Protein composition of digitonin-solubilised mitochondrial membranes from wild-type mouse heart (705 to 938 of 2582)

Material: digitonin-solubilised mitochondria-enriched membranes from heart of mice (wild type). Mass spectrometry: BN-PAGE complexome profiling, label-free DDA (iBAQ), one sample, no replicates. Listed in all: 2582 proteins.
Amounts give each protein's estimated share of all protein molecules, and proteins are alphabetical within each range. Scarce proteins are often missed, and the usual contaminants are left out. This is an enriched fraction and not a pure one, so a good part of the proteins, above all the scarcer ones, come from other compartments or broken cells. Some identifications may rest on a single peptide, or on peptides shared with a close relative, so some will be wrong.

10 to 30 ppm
* 0610012G03Rik RIKEN cDNA 0610012G03 gene
* Abcd3 ATP-binding cassette sub-family D member 3
* Abracl Costars family protein ABRACL
* Acad12 Acyl-Coenzyme A dehydrogenase family, member 12
* Actn4 Alpha-actinin-4
* Actr2 Actin-related protein 2
* Actr3 Actin-related protein 3
* Acyp1 Acylphosphatase-1
* Adhfe1 Hydroxyacid-oxoacid transhydrogenase, mitochondrial
* Adprhl1 [Protein ADP-ribosylarginine] hydrolase-like protein 1
* Adsl Adenylosuccinate lyase
* Adss1 Adenylosuccinate synthetase isozyme 1
* AK157302 Iron-sulfur cluster assembly 1 homolog, mitochondrial
* Alad Delta-aminolevulinic acid dehydratase
* Aldh7a1 Alpha-aminoadipic semialdehyde dehydrogenase
* Anxa4 Annexin
* Anxa7 Annexin
* Apmap Adipocyte plasma membrane-associated protein
* Apoc1 Apolipoprotein C-I
* Apoe Apolipoprotein E
* Apoh Beta-2-glycoprotein 1
* Arf4 ADP-ribosylation factor 4
* Arf6 ADP-ribosylation factor 6
* Arl1 ADP-ribosylation factor-like protein 1
* Armc1 Armadillo repeat-containing protein 1
* Arpc2 Actin-related protein 2/3 complex subunit 2
* Arpc3 Actin-related protein 2/3 complex subunit 3
* Asph Aspartyl/asparaginyl beta-hydroxylase
* Atp1b3 Sodium/potassium-transporting ATPase subunit beta-3
* Atpaf1 ATP synthase mitochondrial F1 complex assembly factor 1
* Atpaf2 ATP synthase mitochondrial F1 complex assembly factor 2
* Bcam Basal cell adhesion molecule
* Bri3bp BRI3-binding protein
* Cacna2d1 Voltage-dependent calcium channel subunit alpha-2/delta-1
* Cap1 Adenylyl cyclase-associated protein 1
* Capns1 Calpain small subunit 1
* Capza2 F-actin-capping protein subunit alpha-2
* Cav1 Caveolin-1
* Cavin2 Caveolae-associated protein 2
* Cavin4 Caveolae-associated protein 4
* Cbr2 Carbonyl reductase [NADPH] 2
* Cct2 T-complex protein 1 subunit beta
* Cct3 T-complex protein 1 subunit gamma
* Cct5 T-complex protein 1 subunit epsilon
* Cct6a T-complex protein 1 subunit zeta
* Cct7 T-complex protein 1 subunit eta
* Cct8 T-complex protein 1 subunit theta
* Cd9 CD9 antigen
* Cds2 Phosphatidate cytidylyltransferase 2
* Cebpzos Protein CEBPZOS
* Chchd1 Chchd1 protein
* Cisd2 CDGSH iron-sulfur domain-containing protein 2
* Clic1 Chloride intracellular channel protein 1
* Coa7 Cytochrome c oxidase assembly factor 7
* Col15a1 Collagen alpha-1(XV) chain
* Cox17 Cytochrome c oxidase copper chaperone
* Csnk2a1 Casein kinase II subunit alpha
* Csrp1 Cysteine and glycine-rich protein 1
* Cst3 Cystatin
* Ctsb Cathepsin B
* Ddost Dolichyl-diphosphooligosaccharide--protein glycosyltransferase 48 kDa subunit
* Dglucy D-glutamate cyclase, mitochondrial
* Dhrs1 Dehydrogenase/reductase SDR family member 1
* Dnaja3 DnaJ homolog subfamily A member 3, mitochondrial
* Dnajc19 Mitochondrial import inner membrane translocase subunit TIM14
* Dnm1l Dynamin-1-like protein
* Dynlrb1 Dynein light chain roadblock-type 1
* Echdc2 Enoyl-CoA hydratase domain-containing protein 2, mitochondrial
* Eef1d Elongation factor 1-delta
* Eloc Elongin-C
* Erp44 Endoplasmic reticulum resident protein 44
* Ethe1 Persulfide dioxygenase ETHE1, mitochondrial
* F13a1 Coagulation factor XIII A chain
* Fau Ubiquitin-like FUBI-ribosomal protein eS30 fusion protein
* Fga Fibrinogen alpha chain
* Fgb Fibrinogen beta chain
* Fkbp4 Peptidyl-prolyl cis-trans isomerase FKBP4
* Gbp5 Guanylate-binding protein 5
* Gc Vitamin D-binding protein
* Get3 ATPase GET3
* Ghitm Growth hormone-inducible transmembrane protein
* Glrx Glutaredoxin-1
* Gm5093 Predicted gene 5093
* Gpc1 Glypican-1
* Gpd1 Glycerol-3-phosphate dehydrogenase
* Gpd1l Glycerol-3-phosphate dehydrogenase 1-like protein
* Grb2 Growth factor receptor-bound protein 2
* Hagh Hydroxyacylglutathione hydrolase, mitochondrial
* Hebp1 Heme-binding protein 1
* Hmox2 Heme oxygenase 2
* Hnrnpab Heterogeneous nuclear ribonucleoprotein A/B
* Hnrnph1 Heterogeneous nuclear ribonucleoprotein H
* Hsd17b4 Peroxisomal multifunctional enzyme type 2
* Hsdl1 Inactive hydroxysteroid dehydrogenase-like protein 1
* Hsp90aa1 Heat shock protein HSP 90-alpha
* Hspb2 Heat shock protein beta-2
* Hspb7 Heat shock protein beta-7
* Htra2 Serine protease HTRA2, mitochondrial
* Iba57 Iron-sulfur cluster assembly factor IBA57, mitochondrial
* Igtp Immunity-related GTPase family M protein 3
* Iigp1 Interferon-inducible GTPase 1
* Iscu Iron-sulfur cluster assembly enzyme ISCU
* Isoc1 Isochorismatase domain-containing protein 1
* Itpa Inosine triphosphate pyrophosphatase
* Kdelr1 ER lumen protein-retaining receptor
* Kng1 Kininogen-1
* Kyat3 Kynurenine--oxoglutarate transaminase 3
* Lama2 Laminin subunit alpha-2
* Lamb1 Laminin subunit beta-1
* Lamp1 Lysosome-associated membrane glycoprotein 1
* Lman1 Protein ERGIC-53
* Lzic Protein LZIC
* Maip1 m-AAA protease-interacting protein 1, mitochondrial
* Marchf5 E3 ubiquitin-protein ligase MARCHF5
* Mcee Methylmalonyl-CoA epimerase, mitochondrial
* Mdp1 Magnesium-dependent phosphatase 1
* Mecr Enoyl-[acyl-carrier-protein] reductase, mitochondrial
* Mfap4 Microfibril-associated glycoprotein 4
* Mgst1 Microsomal glutathione S-transferase 1
* Mix23 Protein MIX23
* Mrpl1 Large ribosomal subunit protein uL1m
* Mrpl11 Large ribosomal subunit protein uL11m
* Mrpl16 Large ribosomal subunit protein uL16m
* Mrpl19 Large ribosomal subunit protein bL19m
* Mrpl22 Large ribosomal subunit protein uL22m
* Mrpl28 Large ribosomal subunit protein bL28m
* Mrpl40 Large ribosomal subunit protein mL40
* Mrpl41 Large ribosomal subunit protein mL41
* Mrpl46 Large ribosomal subunit protein mL46
* Mrpl54 Large ribosomal subunit protein mL54
* Mrpl9 39S ribosomal protein L9, mitochondrial
* Mrps34 Small ribosomal subunit protein mS34
* Mrps36 28S ribosomal protein S36, mitochondrial
* Msra Mitochondrial peptide methionine sulfoxide reductase
* Mtch1 Mitochondrial carrier homolog 1
* Mug1 Murinoglobulin-1
* Myh6 Myosin-6
* Nap1l4 Nap1l4 protein
* Napa Alpha-soluble NSF attachment protein
* Naxd ATP-dependent (S)-NAD(P)H-hydrate dehydratase
* Ndufaf1 Complex I intermediate-associated protein 30, mitochondrial
* Nlrx1 NLR family member X1
* Nme3 Nucleoside diphosphate kinase 3
* Nol3 Nucleolar protein 3
* Npepps Puromycin-sensitive aminopeptidase
* Nqo1 NAD(P)H dehydrogenase [quinone] 1
* Nqo2 Ribosyldihydronicotinamide dehydrogenase [quinone]
* Nsfl1c NSFL1 cofactor p47
* Nudt7 Peroxisomal coenzyme A diphosphatase NUDT7
* Nudt8 Mitochondrial coenzyme A diphosphatase NUDT8
* Oxsm 3-oxoacyl-[acyl-carrier-protein] synthase, mitochondrial
* Pafah1b2 Platelet-activating factor acetylhydrolase IB subunit beta
* Paics Bifunctional phosphoribosylaminoimidazole carboxylase/phosphoribosylaminoimidazole succinocarboxamide synthetase
* Pcyox1 Prenylcysteine oxidase 1
* Pdk1 [Pyruvate dehydrogenase (acetyl-transferring)] kinase isozyme 1, mitochondrial
* Pex19 Peroxisomal biogenesis factor 19
* Pitrm1 Presequence protease, mitochondrial
* Plpbp Pyridoxal phosphate homeostasis protein
* Pmpca Mitochondrial-processing peptidase subunit alpha
* Pmpcb Mitochondrial-processing peptidase subunit beta
* Pnkd MCG114807, isoform CRA_c
* Popdc2 Popdc2 protein
* Ppa1 Inorganic pyrophosphatase
* Ppp1cb Serine/threonine-protein phosphatase PP1-beta catalytic subunit
* Ppp1r14c Protein phosphatase 1 regulatory subunit 14C
* Ppp2ca Serine/threonine-protein phosphatase 2A catalytic subunit alpha isoform
* Prcd Photoreceptor disk component PRCD
* Prdx4 Peroxiredoxin-4
* Prep Prolyl endopeptidase
* Prodh Proline dehydrogenase 1, mitochondrial
* Psma3 Proteasome subunit alpha type-3
* Psma4 Proteasome subunit alpha type-4
* Psmb3 Proteasome subunit beta type-3
* Psmb4 Proteasome subunit beta type-4
* Psmb6 Proteasome subunit beta type-6
* Psme2 MCG22048, isoform CRA_a
* Ptges3 Prostaglandin E synthase 3
* Rab3d Ras-related protein Rab-3D
* Rab5b Ras-related protein Rab-5B
* Rala Ras-related protein Ral-A
* Ralb Ras-related protein Ral-B
* Rdh13 Retinol dehydrogenase 13
* Rdh14 Retinol dehydrogenase 14
* Rheb GTP-binding protein Rheb
* Rhog Rho-related GTP-binding protein RhoG
* Rhot1 Mitochondrial Rho GTPase 1
* Rhot2 Mitochondrial Rho GTPase 2
* Rpl13 Large ribosomal subunit protein eL13
* Rpl14 Large ribosomal subunit protein eL14
* Rpl21 Large ribosomal subunit protein eL21
* Rpl23a-ps3 Ribosomal protein L23A, pseudogene 3
* Rpl39 Large ribosomal subunit protein eL39
* Rpl9 Large ribosomal subunit protein uL6
* Rpn1 Dolichyl-diphosphooligosaccharide--protein glycosyltransferase subunit 1
* Rpn2 Dolichyl-diphosphooligosaccharide--protein glycosyltransferase subunit 2
* Rps17 Small ribosomal subunit protein eS17
* Rps24 Small ribosomal subunit protein eS24
* Rps26 Small ribosomal subunit protein eS26
* Rps3a Small ribosomal subunit protein eS1
* Scarb2 Lysosome membrane protein 2
* Sco2 Protein SCO2 homolog, mitochondrial
* Serpinb6b NK13
* Slc25a46 Mitochondrial outer membrane protein SLC25A46
* Slc25a51 Solute carrier family 25 member 51
* Slc30a9 Proton-coupled zinc antiporter SLC30A9, mitochondrial
* Slmap Sarcolemmal membrane-associated protein
* Smpx Small muscular protein
* Snx3 Sorting nexin 3, isoform CRA_b
* Spg7 Paraplegin
* Sri Sorcin
* Sspn Sarcospan
* Stip1 Stress-induced-phosphoprotein 1
* Surf4 Surfeit locus protein 4
* Syngr1 Synaptogyrin-1
* Sypl Synaptophysin-like protein
* Tecr Very-long-chain enoyl-CoA reductase
* Timm17b Mitochondrial import inner membrane translocase subunit Tim17-B
* Timm8a1 Mitochondrial import inner membrane translocase subunit Tim8 A
* Timm9 Mitochondrial import inner membrane translocase subunit Tim9
* Tm9sf2 Transmembrane 9 superfamily member 2
* Tmed10 Transmembrane emp24 domain-containing protein 10
* Tmed7 Transmembrane p24-trafficking protein 7
* Tmem160 Transmembrane protein 160
* Tmem177 Transmembrane protein 177
* Tpd52l2 Tumor protein D54
* Tspo Translocator protein
* Tubb2b Tubulin beta-2B chain
* Ube2b Ubiquitin-conjugating enzyme E2 B
* Uchl3 Ubiquitin carboxyl-terminal hydrolase isozyme L3
* Uqcr11 Cytochrome b-c1 complex subunit 10
* Vat1 Synaptic vesicle membrane protein VAT-1 homolog
* Vps29 Vacuolar protein sorting-associated protein 29
* Vps35 Vacuolar protein sorting-associated protein 35
* Ywhaq 14-3-3 protein theta